## Trip4 – Thyroid hormone receptor interactor 4 in Rattus norvegicus

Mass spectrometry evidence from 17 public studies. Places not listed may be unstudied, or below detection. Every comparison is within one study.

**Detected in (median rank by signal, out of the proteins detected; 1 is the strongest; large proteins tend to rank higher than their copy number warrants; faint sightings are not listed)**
• astrocytes	#1000 of 3700 (1 study)
• liver	#2400 of 5900 (2 studies, 1100 to 3700)
• prostate	#2200 of 3900 (1 study)
• neurointermediate lobe of pituitary	#3600 of 7400 (2 studies, 3200 to 4000)
• cardiomyocytes	#3100 of 5500 (1 study)
• bone marrow mesenchymal stromal cells	#3600 of 7300 (1 study)
• frontal cortex	#3500 of 6700 (1 study)
• kidney tubules	#3300 of 5900 (1 study)
• right ventricle	#3200 of 5300 (1 study)
• NR8383 cells	#3400 of 6000 (1 study)
• heart	#3700 of 6500 (2 studies, 3500 to 3900)
• heart primordium	#4000 of 7200 (1 study)
• primitive heart tube	#4000 of 7100 (1 study)
• right atrium	#3900 of 5700 (1 study)
• INS-1E cells	#5200 of 10000 (1 study)
• spinal cord	#4900 of 7100 (1 study)

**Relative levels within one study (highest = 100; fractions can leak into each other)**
• fractions of INS-1E cells: membranes 100, whole 50, nucleus 35, cytoplasm 31

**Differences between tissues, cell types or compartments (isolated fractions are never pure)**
• cytoplasm vs total lysate, in Rattus norvegicus INS-1E cells: 2.2x lower (n=3)
• membrane fraction vs total lysate, in Rattus norvegicus INS-1E cells: 1.6x higher (n=3)
• nucleus vs total lysate, in Rattus norvegicus INS-1E cells: 1.5x lower (n=3)

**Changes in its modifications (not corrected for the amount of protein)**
• S92 phosphorylation (B5DEP5): thapsigargin vs untreated, in differentiated rat L6 myotubes: quantified only in thapsigargin (n=4)